# XP_005668988 (nucleoside diphosphate kinase A isoform X1), Sus scrofa

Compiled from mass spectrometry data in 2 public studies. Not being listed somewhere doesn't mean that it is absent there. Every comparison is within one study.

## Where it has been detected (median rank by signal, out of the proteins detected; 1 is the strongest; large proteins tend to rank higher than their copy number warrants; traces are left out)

- adenohypophysis: no. 290 of 2600 (1 study)
- liver: no. 870 of 1500 (1 study)

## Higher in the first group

- GHR knockout vs wild type — adenohypophysis of 6-month-old pigs — 2.2x (n=4)